## NUBPL Uncharacterized protein, Gallus gallus [F1NG62]

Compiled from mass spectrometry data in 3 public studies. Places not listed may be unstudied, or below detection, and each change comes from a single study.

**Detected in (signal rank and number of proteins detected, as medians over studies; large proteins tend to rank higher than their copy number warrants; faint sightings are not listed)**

liver [no. 3100 of 5300 (1 study)]
chondrogenic micromass culture [no. 3900 of 5900 (1 study)]

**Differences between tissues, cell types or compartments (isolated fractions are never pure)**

Gallus gallus embryo cells | migrasomes (trypsin) vs cell body | 1.3-fold higher (n=2)